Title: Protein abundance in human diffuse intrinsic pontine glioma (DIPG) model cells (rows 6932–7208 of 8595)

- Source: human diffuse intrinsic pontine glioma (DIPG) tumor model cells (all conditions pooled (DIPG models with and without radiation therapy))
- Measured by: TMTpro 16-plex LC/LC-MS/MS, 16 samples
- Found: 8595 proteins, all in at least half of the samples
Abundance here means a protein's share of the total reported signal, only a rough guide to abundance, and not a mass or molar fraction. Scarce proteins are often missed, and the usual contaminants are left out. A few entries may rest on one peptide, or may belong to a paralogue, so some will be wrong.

mRNA decay activator protein ZFP36L2 (ZFP36L2): 6.7 ppm; Myosin-1 (MYH1): 6.7 ppm; Actin filament-associated protein 1-like 1 (AFAP1L1): 6.7 ppm; ATR-interacting protein (ATRIP): 6.7 ppm; GAS2-like protein 1 (GAS2L1): 6.7 ppm; Mucin-19 (MUC19): 6.7 ppm; Nidogen-2 (NID2): 6.7 ppm; tRNA-splicing endonuclease subunit Sen2 (TSEN2): 6.7 ppm; Guanine nucleotide exchange factor MSS4 (RABIF): 6.7 ppm; Gamma-secretase subunit APH-1A (APH1A): 6.7 ppm; Centrobin (CNTROB): 6.7 ppm; mRNA decay activator protein ZFP36L1 (ZFP36L1): 6.7 ppm; Phosphatidylglycerophosphatase and protein-tyrosine phosphatase 1 (PTPMT1): 6.7 ppm; Spindle and centriole-associated protein 1 (SPICE1): 6.7 ppm; Melanoma-associated antigen B2 (MAGEB2): 6.7 ppm; E3 ubiquitin-protein ligase PPP1R11 (PPP1R11): 6.7 ppm; DNA polymerase kappa (POLK): 6.7 ppm; Ubiquitin domain-containing protein 2 (UBTD2): 6.7 ppm; Growth/differentiation factor 15 (GDF15): 6.7 ppm; Amyloid beta precursor protein binding family B member 2 (APBB2): 6.7 ppm; Neuronal calcium sensor 1 (NCS1): 6.7 ppm; BRD4-interacting chromatin-remodeling complex-associated protein (BICRA): 6.7 ppm; Aggrecan core protein (ACAN): 6.7 ppm; E3 ubiquitin-protein ligase RNF139 (RNF139): 6.7 ppm; 7-methylguanosine phosphate-specific 5'-nucleotidase (NT5C3B): 6.7 ppm; Maestro heat-like repeat-containing protein family member 1 (MROH1): 6.7 ppm; Mitogen-activated protein kinase kinase kinase 5 (MAP3K5): 6.7 ppm; Synaptogyrin-1 (SYNGR1): 6.7 ppm; Spindle and kinetochore-associated protein 2 (SKA2): 6.6 ppm.
Regulator of MON1-CCZ1 complex (RMC1): 6.6 ppm; DmX-like protein 1 (DMXL1): 6.6 ppm; CD82 antigen (CD82): 6.6 ppm; Ubiquitin-conjugating enzyme E2 J1 (UBE2J1): 6.6 ppm; Cell cycle checkpoint control protein RAD9A (RAD9A): 6.6 ppm; Zinc finger E-box-binding homeobox 2 (ZEB2): 6.6 ppm; G patch domain-containing protein 2 (GPATCH2): 6.6 ppm; Serologically defined colon cancer antigen 8 (SDCCAG8): 6.6 ppm; Metal-response element-binding transcription factor 2 (MTF2): 6.6 ppm; Phenazine biosynthesis-like domain-containing protein (PBLD): 6.6 ppm; Major prion protein (PRNP): 6.6 ppm; Zinc finger and BTB domain-containing protein 4 (ZBTB4): 6.6 ppm; Peroxisomal ATPase PEX6 (PEX6): 6.6 ppm; Serine protease FAM111A (FAM111A): 6.6 ppm; F-box/WD repeat-containing protein 4 (FBXW4): 6.6 ppm; BLOC-1-related complex subunit 6 (BORCS6): 6.6 ppm; Kelch domain-containing protein 4 (KLHDC4): 6.6 ppm; Kelch-like protein 42 (KLHL42): 6.6 ppm; Cordon-bleu protein-like 1 (COBLL1): 6.6 ppm; Homeobox-containing protein 1 (HMBOX1): 6.6 ppm; Small ribosomal subunit protein uS14m (MRPS14): 6.6 ppm; FRAS1-related extracellular matrix protein 1 (FREM1): 6.6 ppm; Ras-related protein Rab-28 (RAB28): 6.6 ppm; Securin-2 (PTTG2): 6.6 ppm; Cotranscriptional regulator ARB2A (ARB2A): 6.6 ppm; Rho-related BTB domain-containing protein 3 (RHOBTB3): 6.6 ppm; Mitotic-spindle organizing protein 2B (MZT2B): 6.6 ppm; CUE domain-containing protein 1 (CUEDC1): 6.6 ppm; Transcription termination factor 4, mitochondrial (MTERF4): 6.6 ppm.
Sodium-dependent phosphate transporter 2 (SLC20A2): 6.6 ppm; WD repeat domain-containing protein 83 (WDR83): 6.6 ppm; Non-homologous end-joining factor 1 (NHEJ1): 6.6 ppm; ATPase family AAA domain-containing protein 5 (ATAD5): 6.5 ppm; SOSS complex subunit C (INIP): 6.5 ppm; Holliday junction recognition protein (HJURP): 6.5 ppm; Death-associated protein kinase 3 (DAPK3): 6.5 ppm; Syntaxin-6 (STX6): 6.5 ppm; Collagen alpha-1(XVIII) chain (COL18A1): 6.5 ppm; Selenoprotein K (SELENOK): 6.5 ppm; Aryl hydrocarbon receptor nuclear translocator 2 (ARNT2): 6.5 ppm; Upstream stimulatory factor 1 (USF1): 6.5 ppm; RNA-binding region-containing protein 3 (RNPC3): 6.5 ppm; Leucine-rich repeat-containing protein 7 (LRRC7): 6.5 ppm; Cystatin-C (CST3): 6.5 ppm; Leucine-rich repeat protein SHOC-2 (SHOC2): 6.5 ppm; Forkhead box protein J2 (FOXJ2): 6.5 ppm; Mitogen-activated protein kinase kinase kinase kinase 2 (MAP4K2): 6.5 ppm; Protein O-mannosyl-transferase 1 (POMT1): 6.5 ppm; CREB-regulated transcription coactivator 1 (CRTC1): 6.5 ppm; Iron-sulfur cluster transfer protein NUBPL (NUBPL): 6.5 ppm; Cytochrome c oxidase subunit 6A1, mitochondrial (COX6A1): 6.5 ppm; Di-N-acetylchitobiase (CTBS): 6.5 ppm; cDNA FLJ55172 (B4DRQ5): 6.5 ppm; Zinc finger MIZ domain-containing protein 1 (ZMIZ1): 6.5 ppm; E3 ubiquitin-protein ligase MARCHF5 (MARCHF5): 6.5 ppm; Protocadherin beta-14 (PCDHB14): 6.5 ppm; E3 ubiquitin-protein ligase MIB2 (MIB2): 6.5 ppm; Protein FAM228A (FAM228A): 6.5 ppm.
Plexin-B1 (PLXNB1): 6.5 ppm; Disintegrin and metalloproteinase domain-containing protein 22 (ADAM22): 6.5 ppm; Uncharacterized protein CXorf38 (CXorf38): 6.4 ppm; Nucleosome assembly protein 1-like 5 (NAP1L5): 6.4 ppm; Bifunctional peptidase and (3S)-lysyl hydroxylase JMJD7 (JMJD7): 6.4 ppm; Succinate dehydrogenase assembly factor 3, mitochondrial (SDHAF3): 6.4 ppm; cDNA FLJ59821, highly similar to Homo sapiens N-acyl-phosphatidylethanolamine-hydrolyzing phospholipase D (NAPE-PLD), mRNA (B4E3B0): 6.4 ppm; Tudor domain-containing protein 7 (TDRD7): 6.4 ppm; CD81 antigen (CD81): 6.4 ppm; Sodium-coupled neutral amino acid symporter 2 (SLC38A2): 6.4 ppm; Protein DGCR6 (DGCR6): 6.4 ppm; Tyrosine-protein phosphatase non-receptor type 6 (PTPN6): 6.4 ppm; Transport and Golgi organization protein 6 homolog (TANGO6): 6.4 ppm; Inhibitor of nuclear factor kappa-B kinase subunit alpha (CHUK): 6.4 ppm; AGTRAP-BRAF fusion protein (D7RF68): 6.4 ppm; 5-oxoprolinase (OPLAH): 6.4 ppm; Myotubularin-related protein 12 (MTMR12): 6.4 ppm; Zinc finger protein 385A (ZNF385A): 6.4 ppm; P-type phospholipid transporter (B4DKX1): 6.4 ppm; Zinc finger FYVE domain-containing protein 9 (ZFYVE9): 6.4 ppm; Paired box protein Pax-6 (PAX6): 6.4 ppm; Phosphatidylinositol 4,5-bisphosphate 3-kinase catalytic subunit delta isoform (PIK3CD): 6.4 ppm; Transcription regulator protein BACH1 (BACH1): 6.4 ppm; Starch-binding domain-containing protein 1 (STBD1): 6.4 ppm; NGFR_47572698_454aa: 6.4 ppm; Interferon-induced protein 44 (IFI44): 6.4 ppm; 3-beta-hydroxysteroid-Delta(8),Delta(7)-isomerase (EBP): 6.4 ppm; Junctophilin-4 (JPH4): 6.4 ppm; RAD51-associated protein 2 (RAD51AP2): 6.4 ppm.
Ubiquitin-related modifier 1 (URM1): 6.4 ppm; Calcium/calmodulin-dependent protein kinase kinase 2 (CAMKK2): 6.3 ppm; GATA zinc finger domain-containing protein 1 (GATAD1): 6.3 ppm; Multiple epidermal growth factor-like domains protein 8 (MEGF8): 6.3 ppm; Dolichyl-phosphate beta-glucosyltransferase (ALG5): 6.3 ppm; LIM domain kinase 1 (LIMK1): 6.3 ppm; Zinc finger protein neuro-d4 (DPF1): 6.3 ppm; Lethal(3)malignant brain tumor-like protein 2 (L3MBTL2): 6.3 ppm; cDNA FLJ53090, moderately similar to RNA-binding motif, single-stranded-interacting protein 2 (B7Z5Y7): 6.3 ppm; GEM-interacting protein (GMIP): 6.3 ppm; Histone-lysine N-methyltransferase 2C (KMT2C): 6.3 ppm; Divergent protein kinase domain 2A (DIPK2A): 6.3 ppm; Zinc finger SWIM domain-containing protein 8 (ZSWIM8): 6.3 ppm; Caspase recruitment domain-containing protein 16 (CARD16): 6.3 ppm; Ubiquinol-cytochrome c reductase complex assembly factor 5 (UQCC5): 6.3 ppm; Lysine-specific demethylase 6A (KDM6A): 6.3 ppm; Kelch-like protein 12 (KLHL12): 6.3 ppm; Methionine--tRNA ligase, mitochondrial (MARS2): 6.3 ppm; Nuclear receptor coactivator 7 (NCOA7): 6.3 ppm; Receptor-type tyrosine-protein phosphatase delta (PTPRD): 6.3 ppm; Mitogen-activated protein kinase 4 (MAPK4): 6.3 ppm; Neogenin (NEO1): 6.3 ppm; DNA damage-binding protein 2 (DDB2): 6.3 ppm; Transmembrane protein 94 (TMEM94): 6.2 ppm; Uveal autoantigen with coiled-coil domains and ankyrin repeats (UACA): 6.2 ppm; Rho guanine nucleotide exchange factor TIAM2 (TIAM2): 6.2 ppm; Endosomal/lysosomal proton channel TMEM175 (TMEM175): 6.2 ppm; Death-associated protein kinase 1 (DAPK1): 6.2 ppm; ALK tyrosine kinase receptor (ALK): 6.2 ppm.
Pseudouridylate synthase PUS7L (PUS7L): 6.2 ppm; Pleckstrin homology domain-containing family G member 3 (PLEKHG3): 6.2 ppm; Solute carrier family 67 member A1 (SLC67A1): 6.2 ppm; Sorting nexin-13 (SNX13): 6.2 ppm; Fanconi anemia core complex-associated protein 100 (FAAP100): 6.2 ppm; Solute carrier family 12 member 7 (SLC12A7): 6.2 ppm; Neuron navigator 2 (NAV2): 6.2 ppm; Leucine-zipper-like transcriptional regulator 1 (LZTR1): 6.2 ppm; Fanconi anemia group B protein (FANCB): 6.2 ppm; Zinc finger protein 616 (ZNF616): 6.2 ppm; Spindle and kinetochore-associated protein 3 (SKA3): 6.2 ppm; Protein bicaudal C homolog 1 (BICC1): 6.2 ppm; Serine/threonine-protein kinase B-raf (BRAF): 6.2 ppm; Adhesion G protein-coupled receptor L2 (ADGRL2): 6.2 ppm; DNA-directed RNA polymerase II subunit RPB9 (POLR2I): 6.2 ppm; Chromatin remodeling regulator CECR2 (CECR2): 6.2 ppm; Retinoid-binding protein 7 (RBP7): 6.2 ppm; Collagen alpha-2(XI) chain (COL11A2): 6.2 ppm; Myogenesis-regulating glycosidase (MYORG): 6.2 ppm; UDP-glucuronic acid decarboxylase 1 (UXS1): 6.2 ppm; GMP reductase 1 (GMPR): 6.2 ppm; Nucleoside diphosphate kinase 6 (NME6): 6.1 ppm; APC membrane recruitment protein 2 (AMER2): 6.1 ppm; Lipoyl synthase, mitochondrial (LIAS): 6.1 ppm; 5'-AMP-activated protein kinase subunit beta-2 (PRKAB2): 6.1 ppm; Protein rogdi homolog (ROGDI): 6.1 ppm; DNA excision repair protein ERCC-6 (ERCC6): 6.1 ppm; Cyclin-dependent kinase 17 (CDK17): 6.1 ppm; BCL-6 corepressor (BCOR): 6.1 ppm.
Zinc finger protein 280C (ZNF280C): 6.1 ppm; Spatacsin (SPG11): 6.1 ppm; Zinc finger protein 64 (ZFP64): 6.1 ppm; NAD(P)HX dehydratase (FLJ10769): 6.1 ppm; Anoctamin-8 (ANO8): 6.1 ppm; Sodium/calcium exchanger 1 (SLC8A1): 6.1 ppm; Collagen alpha-3(IX) chain (COL9A3): 6.1 ppm; 1-phosphatidylinositol 4,5-bisphosphate phosphodiesterase delta-1 (PLCD1): 6.1 ppm; Guanine nucleotide-binding protein G(I)/G(S)/G(O) subunit gamma-3 (GNG3): 6.1 ppm; Inactive serine/threonine-protein kinase TEX14 (TEX14): 6.1 ppm; Guanine nucleotide exchange factor VAV3 (VAV3): 6.1 ppm; Protrudin (ZFYVE27): 6.1 ppm; Disabled homolog 1 (DAB1): 6.1 ppm; BCLAF1 and THRAP3 family member 3 (BCLAF3): 6.1 ppm; Ankyrin repeat domain-containing protein 26 (ANKRD26): 6.1 ppm; VPS9 domain-containing protein 1 (VPS9D1): 6.1 ppm; Phosphatase and actin regulator 2 (PHACTR2): 6.1 ppm; Zinc finger FYVE domain-containing protein 26 (ZFYVE26): 6.1 ppm; Histidine protein methyltransferase 1 homolog (METTL18): 6.1 ppm; Trinucleotide repeat-containing gene 6A protein (TNRC6A): 6.1 ppm; Dual specificity mitogen-activated protein kinase kinase 7 (MAP2K7): 6 ppm; Spindle assembly abnormal protein 6 homolog (SASS6): 6 ppm; DNA polymerase epsilon subunit 4 (POLE4): 6 ppm; Amyloid protein-binding protein 2 (APPBP2): 6 ppm; Tolloid-like protein 2 (TLL2): 6 ppm; Beta-catenin-interacting protein 1 (CTNNBIP1): 6 ppm; Vacuolar fusion protein MON1 homolog B (MON1B): 6 ppm; Xylulose kinase (XYLB): 6 ppm; Transmembrane protein 160 (TMEM160): 6 ppm.
Zinc finger protein ZFPM1 (ZFPM1): 6 ppm; Oligophrenin-1 (OPHN1): 6 ppm; Zinc finger protein 865 (ZNF865): 6 ppm; Teashirt homolog 3 (TSHZ3): 6 ppm; Malignant fibrous histiocytoma-amplified sequence 1 (MFHAS1): 6 ppm; Guanine nucleotide exchange protein SMCR8 (SMCR8): 6 ppm; Guanine nucleotide-binding protein subunit alpha-15 (GNA15): 6 ppm; Calcyphosin (CAPS): 6 ppm; Histone-lysine N-methyltransferase KMT5C (KMT5C): 6 ppm; Latent-transforming growth factor beta-binding protein 4 (LTBP4): 6 ppm; N-acetylglucosamine-1-phosphotransferase subunits alpha/beta (GNPTAB): 6 ppm; Protein TOPAZ1 (TOPAZ1): 6 ppm; Protein SCO2 homolog, mitochondrial (SCO2): 6 ppm; Mitochondrial tRNA-specific 2-thiouridylase 1 (TRMU): 6 ppm; E3 ubiquitin-protein ligase DZIP3 (DZIP3): 6 ppm; BAG family molecular chaperone regulator 4 (BAG4): 6 ppm; Phosphatidylinositol 4,5-bisphosphate 3-kinase catalytic subunit beta isoform (PIK3CB): 6 ppm; Serine/threonine-protein phosphatase CPPED1 (CPPED1): 5.9 ppm; X-linked retinitis pigmentosa GTPase regulator (RPGR): 5.9 ppm; TraB domain-containing protein (TRABD): 5.9 ppm; Acyl-CoA dehydrogenase family member 10 (ACAD10): 5.9 ppm; Kinesin-like protein KIF18A (KIF18A): 5.9 ppm; Nucleolus and neural progenitor protein (NEPRO): 5.9 ppm; Adenylate cyclase type 5 (ADCY5): 5.9 ppm; G patch domain-containing protein 2-like (GPATCH2L): 5.9 ppm; Ras and Rab interactor 3 (RIN3): 5.9 ppm; Small G protein signaling modulator 3 (SGSM3): 5.9 ppm; TBC1 domain family member 20 (TBC1D20): 5.9 ppm; Centrosomal protein POC5 (POC5): 5.9 ppm.
Zinc finger protein 639 (ZNF639): 5.9 ppm; Beta-1,3-galactosyltransferase 6 (B3GALT6): 5.9 ppm; General transcription factor 3C polypeptide 6 (GTF3C6): 5.9 ppm; Dual specificity protein kinase TTK (TTK): 5.9 ppm; Connector enhancer of kinase suppressor of ras 3 (CNKSR3): 5.9 ppm; Thrombospondin type-1 domain-containing protein 7A (THSD7A): 5.9 ppm; Epimerase family protein SDR39U1 (SDR39U1): 5.9 ppm; Tetratricopeptide repeat protein 7B (TTC7B): 5.9 ppm; Autophagy-related protein 13 (ATG13): 5.9 ppm; Transcription factor COE2 (EBF2): 5.9 ppm; 5'(3')-deoxyribonucleotidase, cytosolic type (NT5C): 5.9 ppm; YEATS domain-containing protein 2 (YEATS2): 5.9 ppm; Vesicle-associated membrane protein 5 (VAMP5): 5.9 ppm; Protein strawberry notch homolog 2 (SBNO2): 5.8 ppm; Methylmalonic aciduria type A protein, mitochondrial (MMAA): 5.8 ppm; tRNA wybutosine-synthesizing protein 3 homolog (TYW3): 5.8 ppm; Zinc finger protein 37 homolog (ZFP37): 5.8 ppm; Ganglioside-induced differentiation associated protein 1 (Q71U71): 5.8 ppm; Solute carrier family 35 member E1 (SLC35E1): 5.8 ppm; LIM domain kinase 2 (LIMK2): 5.8 ppm; Nuclease EXOG, mitochondrial (EXOG): 5.8 ppm; BEN domain-containing protein 3 (BEND3): 5.8 ppm; Small ribosomal subunit protein uS17m (MRPS17): 5.8 ppm; ADP-ribosylation factor-like protein 15 (ARL15): 5.8 ppm; E3 ubiquitin-protein ligase ZNRF1 (ZNRF1): 5.8 ppm; Transient receptor potential cation channel subfamily M member 6 (TRPM6): 5.8 ppm; Uncharacterized protein DKFZp686J1569 (DKFZp686J1569): 5.8 ppm; Sestrin-1 (SESN1): 5.8 ppm; Glycoprotein endo-alpha-1,2-mannosidase-like protein (MANEAL): 5.8 ppm.
Consortin (CNST): 5.8 ppm; Peroxisomal membrane protein PEX16 (PEX16): 5.8 ppm; Transient receptor potential cation channel subfamily M member 7 (TRPM7): 5.8 ppm; Centromere protein Q (CENPQ): 5.8 ppm; Ornithine decarboxylase (ODC1): 5.8 ppm; DnaJ homolog subfamily B member 5 (DNAJB5): 5.8 ppm; Mitochondrial fission 1 protein (FIS1): 5.8 ppm; Protein-tyrosine sulfotransferase 1 (TPST1): 5.8 ppm; Desmoplakin (DSP): 5.8 ppm; Sterol regulatory element-binding protein 1 (SREBF1): 5.8 ppm; WD and tetratricopeptide repeats protein 1 (WDTC1): 5.8 ppm; Polyamine-modulated factor 1 (PMF1): 5.7 ppm; Zinc finger protein 292 (ZNF292): 5.7 ppm; R3H domain-containing protein 1 (R3HDM1): 5.7 ppm; Vacuolar ATPase assembly protein VMA22 (VMA22): 5.7 ppm; Tenascin-R (TNR): 5.7 ppm.